## Host proteins co-purifying with FLAG-tagged E273T dengue virus envelope protein in human Huh7 hepatoma cells [1-231 of 1159]

The E273T substitution in the dengue virus envelope (E) protein emerged during adaptation of the virus to keratinocytes and increases infection of those cells. Huh7 hepatoma cells are a standard, highly permissive host for dengue virus. FLAG-tagged E273T envelope protein was expressed alone in Huh7 cells, and anti-FLAG pull-downs were compared with control pull-downs.

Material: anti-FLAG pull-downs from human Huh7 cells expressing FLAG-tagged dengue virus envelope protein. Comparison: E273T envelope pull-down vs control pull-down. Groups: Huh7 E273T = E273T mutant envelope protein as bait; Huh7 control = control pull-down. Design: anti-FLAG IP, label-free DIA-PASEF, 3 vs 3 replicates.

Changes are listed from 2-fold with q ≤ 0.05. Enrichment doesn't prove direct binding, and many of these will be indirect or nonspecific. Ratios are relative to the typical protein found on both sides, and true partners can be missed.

Of 4382 proteins compared, 1159 were enriched.

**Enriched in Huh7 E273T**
SLC67A1 Solute carrier family 67 member A1 [Q96BI1]; 35-fold
PCDHB8 Protocadherin beta-8 [Q9UN66]; 33-fold
SLC31A1 High affinity copper uptake protein 1 [O15431]; 33-fold
SEC61A1 Protein transport protein Sec61 subunit alpha isoform 1 [P61619]; 32-fold
SLC39A14 Metal cation symporter ZIP14 [Q15043]; 31-fold
DERL2 Derlin-2 [Q9GZP9]; 31-fold
DHCR7 7-dehydrocholesterol reductase [Q9UBM7]; 29-fold
TIMMDC1 Complex I assembly factor TIMMDC1, mitochondrial [Q9NPL8]; 29-fold
TIMM23 Mitochondrial import inner membrane translocase subunit Tim23 [O14925]; 29-fold
HIGD1A HIG1 domain family member 1A, mitochondrial [Q9Y241]; 28-fold
YIPF5 Protein YIPF5 [Q969M3]; 26-fold
ERLIN2 Erlin-2 [O94905]; 25-fold
RNF5 E3 ubiquitin-protein ligase RNF5 [Q99942]; 25-fold
MMP14 Matrix metalloproteinase-14 [P50281]; 25-fold
LEPROT Leptin receptor gene-related protein [O15243]; 24-fold
FADS2 Acyl-CoA 6-desaturase [O95864]; 23-fold
TM9SF1 Transmembrane 9 superfamily member 1 [O15321]; 22-fold
ERLIN1 Erlin-1 [O75477]; 21-fold
CHCHD3 MICOS complex subunit MIC19 [Q9NX63]; 20-fold
CLPTM1 Putative lipid scramblase CLPTM1 [O96005]; 19-fold
ATP2A2 Sarcoplasmic/endoplasmic reticulum calcium ATPase 2 [P16615]; 19-fold
FBXO6 F-box only protein 6 [Q9NRD1]; 19-fold
SLC7A5 Large neutral amino acids transporter small subunit 1 [Q01650]; 19-fold
SSR1 Translocon-associated protein subunit alpha [P43307]; 18-fold
SLC29A2 Equilibrative nucleoside transporter 2 [Q14542]; 18-fold
KDELR1 ER lumen protein-retaining receptor 1 [P24390]; 18-fold
SFXN1 Sideroflexin-1 [Q9H9B4]; 18-fold
TLCD3A TLC domain-containing protein 3A [Q8TBR7]; 18-fold
SLC1A5 Neutral amino acid transporter B(0) [Q15758]; 18-fold
SLC16A1 Monocarboxylate transporter 1 [P53985]; 17-fold
CHCHD6 MICOS complex subunit MIC25 [Q9BRQ6]; 17-fold
UQCRC2 Cytochrome b-c1 complex subunit 2, mitochondrial [P22695]; 17-fold
SELENOI Ethanolaminephosphotransferase 1 [Q9C0D9]; 17-fold
TMEM147 BOS complex subunit TMEM147 [Q9BVK8]; 17-fold
ITM2B Integral membrane protein 2B [Q9Y287]; 16-fold
SLC39A11 Zinc transporter ZIP11 [Q8N1S5]; 16-fold
SLC25A3 Solute carrier family 25 member 3 [Q00325]; 16-fold
PDHB Pyruvate dehydrogenase E1 component subunit beta, mitochondrial [P11177]; 16-fold
RCE1 CAAX prenyl protease 2 [Q9Y256]; 15-fold
SMPDL3B Acid sphingomyelinase-like phosphodiesterase 3b [Q92485]; 15-fold
ORMDL2 ORM1-like protein 2 [Q53FV1]; 15-fold
SSR4 Translocon-associated protein subunit delta [P51571]; 15-fold
MON2 Protein MON2 homolog [Q7Z3U7]; 15-fold
STT3A Dolichyl-diphosphooligosaccharide--protein glycosyltransferase subunit STT3A [P46977]; 15-fold
IMMT MICOS complex subunit MIC60 [Q16891]; 15-fold
KDELR3 ER lumen protein-retaining receptor 3 [O43731]; 14-fold
SLC35E1 Solute carrier family 35 member E1 [Q96K37]; 14-fold
SPCS2 Signal peptidase complex subunit 2 [Q15005]; 14-fold
ALG1 Chitobiosyldiphosphodolichol beta-mannosyltransferase [Q9BT22]; 14-fold
MMP15 Matrix metalloproteinase-15 [P51511]; 14-fold
ATP5MG ATP synthase F(0) complex subunit g, mitochondrial [O75964]; 14-fold
TM9SF3 Transmembrane 9 superfamily member 3 [Q9HD45]; 14-fold
TMEM33 Transmembrane protein 33 [P57088]; 14-fold
SLC6A6 Sodium- and chloride-dependent taurine transporter [P31641]; 14-fold
TRABD TraB domain-containing protein [Q9H4I3]; 14-fold
FANCI Fanconi anemia group I protein [Q9NVI1]; 13-fold
HAX1 HCLS1-associated protein X-1 [O00165]; 13-fold
CDIPT CDP-diacylglycerol--inositol 3-phosphatidyltransferase [O14735]; 13-fold
IPO13 Importin-13 [O94829]; 13-fold
AGPAT2 1-acyl-sn-glycerol-3-phosphate acyltransferase beta [O15120]; 13-fold
COG7 Conserved oligomeric Golgi complex subunit 7 [P83436]; 13-fold
SLC16A3 Monocarboxylate transporter 4 [O15427]; 13-fold
FGFR4 Fibroblast growth factor receptor 4 [P22455]; 12-fold
PCCA Propionyl-CoA carboxylase alpha chain, mitochondrial [P05165]; 12-fold
UGCG Ceramide glucosyltransferase [Q16739]; 12-fold
SAMM50 Sorting and assembly machinery component 50 homolog [Q9Y512]; 12-fold
TMEM41B Transmembrane protein 41B [Q5BJD5]; 12-fold
MIA2 Melanoma inhibitory activity protein 2 [Q96PC5]; 12-fold
SCD Stearoyl-CoA desaturase [O00767]; 12-fold
SLC25A18 Mitochondrial glutamate carrier 2 [Q9H1K4]; 12-fold
RUSF1 RUS family member 1 [Q96GQ5]; 12-fold
PLPP6 Polyisoprenoid diphosphate/phosphate phosphohydrolase PLPP6 [Q8IY26]; 12-fold
RAB29 Ras-related protein Rab-7L1 [O14966]; 12-fold
ALG6 Dolichyl pyrophosphate Man9GlcNAc2 alpha-1,3-glucosyltransferase [Q9Y672]; 12-fold
LPCAT3 Lysophospholipid acyltransferase 5 [Q6P1A2]; 12-fold
COQ5 2-methoxy-6-polyprenyl-1,4-benzoquinol methylase, mitochondrial [Q5HYK3]; 12-fold
ATP1A1 Sodium/potassium-transporting ATPase subunit alpha-1 [P05023]; 12-fold
MTX2 Metaxin-2 [O75431]; 12-fold
LMF2 Lipase maturation factor 2 [Q9BU23]; 12-fold
RAB32 Ras-related protein Rab-32 [Q13637]; 11-fold
ARF4 ADP-ribosylation factor 4 [P18085]; 11-fold
NDUFA13 NADH dehydrogenase [ubiquinone] 1 alpha subcomplex subunit 13 [Q9P0J0]; 11-fold
ALG10/ALG10B Dol-P-Glc:Glc(2)Man(9)GlcNAc(2)-PP-Dol alpha-1,2-glucosyltransferase [Q5BKT4]; 11-fold
ARL5B ADP-ribosylation factor-like protein 5B [Q96KC2]; 11-fold
TOR1AIP2 Torsin-1A-interacting protein 2 [Q8NFQ8]; 11-fold
GPN3 GPN-loop GTPase 3 [Q9UHW5]; 11-fold
IPO9 Importin-9 [Q96P70]; 11-fold
SLC2A2 Solute carrier family 2, facilitated glucose transporter member 2 [P11168]; 11-fold
AIG1 Androgen-induced gene 1 protein [Q9NVV5]; 11-fold
RARS2 Probable arginine--tRNA ligase, mitochondrial [Q5T160]; 11-fold
SLC17A5 Sialin [Q9NRA2]; 11-fold
TM9SF2 Transmembrane 9 superfamily member 2 [Q99805]; 10-fold
TM7SF2 Delta(14)-sterol reductase TM7SF2 [O76062]; 10-fold
TMX3 Protein disulfide-isomerase TMX3 [Q96JJ7]; 10-fold
NDUFS6 NADH dehydrogenase [ubiquinone] iron-sulfur protein 6, mitochondrial [O75380]; 10-fold
ICMT Protein-S-isoprenylcysteine O-methyltransferase [O60725]; 10-fold
SLC38A1 Sodium-coupled neutral amino acid symporter 1 [Q9H2H9]; 10-fold
CYBA Cytochrome b-245 light chain [P13498]; 9.9-fold
MICOS13 MICOS complex subunit MIC13 [Q5XKP0]; 9.9-fold
TMEM184B Transmembrane protein 184B [Q9Y519]; 9.9-fold
SLC2A1 Solute carrier family 2, facilitated glucose transporter member 1 [P11166]; 9.8-fold
PIGU GPI-anchor transamidase component PIGU [Q9H490]; 9.7-fold
TMEM126A Transmembrane protein 126A [Q9H061]; 9.7-fold
ATP2C1 Calcium-transporting ATPase type 2C member 1 [P98194]; 9.6-fold
RRAS2 Ras-related protein R-Ras2 [P62070]; 9.5-fold
CEPT1 Choline/ethanolaminephosphotransferase 1 [Q9Y6K0]; 9.5-fold
RRAS Ras-related protein R-Ras [P10301]; 9.3-fold
XPOT Exportin-T [O43592]; 9.3-fold
MAIP1 m-AAA protease-interacting protein 1, mitochondrial [Q8WWC4]; 9.3-fold
MAN1A1 Mannosyl-oligosaccharide 1,2-alpha-mannosidase IA [P33908]; 9.3-fold
CISD1 CDGSH iron-sulfur domain-containing protein 1 [Q9NZ45]; 9.2-fold
HM13 Signal peptide peptidase [Q8TCT9]; 9.1-fold
ALG8 Dolichyl pyrophosphate Glc1Man9GlcNAc2 alpha-1,3-glucosyltransferase [Q9BVK2]; 9.1-fold
STX17 Syntaxin-17 [P56962]; 9-fold
MTFP1 Mitochondrial fission process protein 1 [Q9UDX5]; 9-fold

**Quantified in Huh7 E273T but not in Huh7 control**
SLC38A4 Sodium-coupled neutral amino acid transporter 4 [Q969I6]; 3/3 replicates
SEC61A2 Protein transport protein Sec61 subunit alpha isoform 2 [Q9H9S3]; 3/3 replicates
MGAT4B Alpha-1,3-mannosyl-glycoprotein 4-beta-N-acetylglucosaminyltransferase B [Q9UQ53]; 3/3 replicates
CERS1 Ceramide synthase 1 [P27544]; 3/3 replicates
VMP1 Vacuole membrane protein 1 [Q96GC9]; 3/3 replicates
FLVCR1 Choline/ethanolamine transporter FLVCR1 [Q9Y5Y0]; 3/3 replicates
RNF185 E3 ubiquitin-protein ligase RNF185 [Q96GF1]; 3/3 replicates
SLC26A6 Solute carrier family 26 member 6 [Q9BXS9]; 3/3 replicates
LMBRD2 G-protein coupled receptor-associated protein LMBRD2 [Q68DH5]; 3/3 replicates
LRP11 Low-density lipoprotein receptor-related protein 11 [Q86VZ4]; 3/3 replicates
ITM2C Integral membrane protein 2C [Q9NQX7]; 3/3 replicates
LGR4 Leucine-rich repeat-containing G-protein coupled receptor 4 [Q9BXB1]; 3/3 replicates
SLC35F6 Solute carrier family 35 member F6 [Q8N357]; 3/3 replicates
SLC35A2 UDP-galactose translocator [P78381]; 3/3 replicates
TMEM38A Trimeric intracellular cation channel type A [Q9H6F2]; 3/3 replicates
SLC38A7 Sodium-coupled neutral amino acid transporter 7 [Q9NVC3]; 3/3 replicates
TMEM126B Complex I assembly factor TMEM126B, mitochondrial [Q8IUX1]; 3/3 replicates
SLC47A1 Multidrug and toxin extrusion protein 1 [Q96FL8]; 3/3 replicates
MFSD11 UNC93-like protein MFSD11 [O43934]; 3/3 replicates
MTG2 Mitochondrial ribosome-associated GTPase 2 [Q9H4K7]; 3/3 replicates
APH1A Gamma-secretase subunit APH-1A [Q96BI3]; 3/3 replicates
AMFR E3 ubiquitin-protein ligase AMFR [Q9UKV5]; 3/3 replicates
RHOG Rho-related GTP-binding protein RhoG [P84095]; 3/3 replicates
KLB Beta-klotho [Q86Z14]; 3/3 replicates
APLP2 Amyloid beta precursor like protein 2 [Q06481]; 3/3 replicates
SLC25A40 Mitochondrial glutathione transporter SLC25A40 [Q8TBP6]; 3/3 replicates
COG8 Conserved oligomeric Golgi complex subunit 8 [Q96MW5]; 3/3 replicates
SLC20A1 Sodium-dependent phosphate transporter 1 [Q8WUM9]; 3/3 replicates
SLC7A6 Y+L amino acid transporter 2 [Q92536]; 3/3 replicates
AKAP11 A-kinase anchor protein 11 [Q9UKA4]; 3/3 replicates
RHBDD3 Rhomboid domain-containing protein 3 [Q9Y3P4]; 3/3 replicates
SLCO2B1 Solute carrier organic anion transporter family member 2B1 [O94956]; 3/3 replicates
SLC22A23 Solute carrier family 22 member 23 [A1A5C7]; 3/3 replicates
TGFBR1 TGF-beta receptor type-1 [P36897]; 3/3 replicates
DDX11 ATP-dependent DNA helicase DDX11 [Q96FC9]; 3/3 replicates
ATRAID All-trans retinoic acid-induced differentiation factor [Q6UW56]; 3/3 replicates
SLC38A10 Solute carrier family 38 member 10 [Q9HBR0]; 3/3 replicates
NPR2 Atrial natriuretic peptide receptor 2 [P20594]; 3/3 replicates
NQO1 NAD(P)H dehydrogenase [quinone] 1 [P15559]; 3/3 replicates
MTX3 Metaxin-3 [Q5HYI7]; 3/3 replicates
TMEM59 Transmembrane protein 59 [Q9BXS4]; 3/3 replicates
CNKSR3/CNK3/IPCEF1 Connector enhancer of kinase suppressor of ras 3 [Q6P9H4]; 3/3 replicates
FAM210A Protein FAM210A [Q96ND0]; 3/3 replicates
SLC41A3 Solute carrier family 41 member 3 [Q96GZ6]; 3/3 replicates
SERINC5 Serine incorporator 5 [Q86VE9]; 3/3 replicates
CLN3 Battenin [Q13286]; 3/3 replicates
SLC25A35 Solute carrier family 25 member 35 [Q3KQZ1]; 3/3 replicates
FURIN Furin [P09958]; 3/3 replicates
RAB5IF GEL complex subunit OPTI [Q9BUV8]; 3/3 replicates
KCT2 Keratinocyte-associated transmembrane protein 2 [Q8NC54]; 3/3 replicates
ROS1 Proto-oncogene tyrosine-protein kinase ROS [P08922]; 3/3 replicates
MT-ND1 NADH-ubiquinone oxidoreductase chain 1 [P03886]; 3/3 replicates
OS9 Protein OS-9 [Q13438]; 3/3 replicates
COX18 Cytochrome c oxidase assembly protein COX18, mitochondrial [Q8N8Q8]; 3/3 replicates
PRMT9 Protein arginine N-methyltransferase 9 [Q6P2P2]; 3/3 replicates
INSIG2 Insulin-induced gene 2 protein [Q9Y5U4]; 3/3 replicates
ANTXR2 Anthrax toxin receptor 2 [P58335]; 3/3 replicates
PIGG GPI ethanolamine phosphate transferase 2, catalytic subunit [Q5H8A4]; 3/3 replicates
IFNGR1 Interferon gamma receptor 1 [P15260]; 3/3 replicates
PCDHGA10 Protocadherin gamma-A10 [Q9Y5H3]; 3/3 replicates
PJA2 E3 ubiquitin-protein ligase Praja-2 [O43164]; 3/3 replicates
FANCA Fanconi anemia group A protein [O15360]; 3/3 replicates
SGCE Epsilon-sarcoglycan [O43556]; 3/3 replicates
TXNDC11 Thioredoxin domain-containing protein 11 [Q6PKC3]; 3/3 replicates
SLC25A33 Solute carrier family 25 member 33 [Q9BSK2]; 3/3 replicates
PEDS1 Plasmanylethanolamine desaturase 1 [A5PLL7]; 3/3 replicates
PCDHB3 Protocadherin beta-3 [Q9Y5E6]; 3/3 replicates
PCDHGC3 Protocadherin gamma-C3 [Q9UN70]; 3/3 replicates
MADD MAP kinase-activating death domain protein [Q8WXG6]; 3/3 replicates
NAAA N-acylethanolamine-hydrolyzing acid amidase [Q02083]; 3/3 replicates
PCDHGB5 Protocadherin gamma-B5 [Q9Y5G0]; 3/3 replicates
PON3 Serum paraoxonase/lactonase 3 [Q15166]; 3/3 replicates
MASP1 Mannan-binding lectin serine protease 1 [P48740]; 3/3 replicates
FADS3 Fatty acid desaturase 3 [Q9Y5Q0]; 3/3 replicates
CHPT1 Cholinephosphotransferase 1 [Q8WUD6]; 3/3 replicates
CDS2 Phosphatidate cytidylyltransferase 2 [O95674]; 3/3 replicates
FGFR3 Fibroblast growth factor receptor 3 [P22607]; 3/3 replicates
TMEM184A Transmembrane protein 184A [Q6ZMB5]; 3/3 replicates
ABCC6 ATP-binding cassette sub-family C member 6 [O95255]; 3/3 replicates
APP Amyloid-beta precursor protein [P05067]; 3/3 replicates
FIRRM FIGNL1-interacting regulator of recombination and mitosis [Q9NSG2]; 3/3 replicates
PAQR9 Membrane progestin receptor epsilon [Q6ZVX9]; 3/3 replicates
BRF2 Transcription factor IIIB 50 kDa subunit [Q9HAW0]; 3/3 replicates
SLC27A3 Long-chain fatty acid transport protein 3 [Q5K4L6]; 3/3 replicates
BDH1 D-beta-hydroxybutyrate dehydrogenase, mitochondrial [Q02338]; 3/3 replicates
SLC25A23 Mitochondrial adenyl nucleotide antiporter SLC25A23 [Q9BV35]; 3/3 replicates
RBCK1 RanBP-type and C3HC4-type zinc finger-containing protein 1 [Q9BYM8]; 3/3 replicates
ABHD3 Phospholipase ABHD3 [Q8WU67]; 3/3 replicates
LRP6 Low-density lipoprotein receptor-related protein 6 [O75581]; 3/3 replicates
MBOAT1 Membrane-bound glycerophospholipid O-acyltransferase 1 [Q6ZNC8]; 3/3 replicates
PSEN1 Presenilin-1 [P49768]; 3/3 replicates
PLSCR1 Phospholipid scramblase 1 [O15162]; 3/3 replicates
SLC25A29 Mitochondrial basic amino acids transporter [Q8N8R3]; 3/3 replicates
FANCG Fanconi anemia group G protein [O15287]; 3/3 replicates
DNAJB14 DnaJ homolog subfamily B member 14 [Q8TBM8]; 3/3 replicates
GALNT11 Polypeptide N-acetylgalactosaminyltransferase 11 [Q8NCW6]; 3/3 replicates
STARD3 StAR-related lipid transfer protein 3 [Q14849]; 3/3 replicates
SLC29A3 Equilibrative nucleoside transporter 3 [Q9BZD2]; 3/3 replicates
UBXN8 UBX domain-containing protein 8 [O00124]; 3/3 replicates
RNF149 E3 ubiquitin-protein ligase RNF149 [Q8NC42]; 3/3 replicates
SLC39A10 Zinc transporter ZIP10 [Q9ULF5]; 3/3 replicates
DNA2 DNA replication ATP-dependent helicase/nuclease DNA2 [P51530]; 3/3 replicates
UNC93B1 Protein unc-93 homolog B1 [Q9H1C4]; 3/3 replicates
SC5D Lathosterol oxidase [O75845]; 3/3 replicates
STARD3NL STARD3 N-terminal-like protein [O95772]; 3/3 replicates
SLC44A1 Choline transporter-like protein 1 [Q8WWI5]; 3/3 replicates
DHFR Dihydrofolate reductase [P00374]; 3/3 replicates
SLC25A46 Mitochondrial outer membrane protein SLC25A46 [Q96AG3]; 3/3 replicates
RRN3 RNA polymerase I-specific transcription initiation factor RRN3 [Q9NYV6]; 3/3 replicates
LTBR Tumor necrosis factor receptor superfamily member 3 [P36941]; 3/3 replicates
DDX12P Putative ATP-dependent DNA helicase DDX12 [Q92771]; 3/3 replicates
BNIP3 BCL2/adenovirus E1B 19 kDa protein-interacting protein 3 [Q12983]; 3/3 replicates
MEP1A Meprin A subunit alpha [Q16819]; 3/3 replicates
SNX14 Sorting nexin-14 [Q9Y5W7]; 3/3 replicates
UGT2B11 UDP-glucuronosyltransferase 2B11 [O75310]; 3/3 replicates
SPPL3 Signal peptide peptidase-like 3 [Q8TCT6]; 3/3 replicates

The mutant envelope co-purifies with the Sec61 translocon, TRAP (SSR1), ER-associated degradation machinery (DERL2, RNF5, RNF185, ERLIN1, ERLIN2, FBXO6), KDELR1 and the ER calcium pump ATP2A2, consistent with its synthesis and quality control in the endoplasmic reticulum. Mitochondrial membrane proteins (TIMM23, TIMMDC1, HIGD1A, CHCHD3) and many transporters also co-purify, as is usual for membrane baits. Enrichment over a control pull-down does not by itself show direct binding.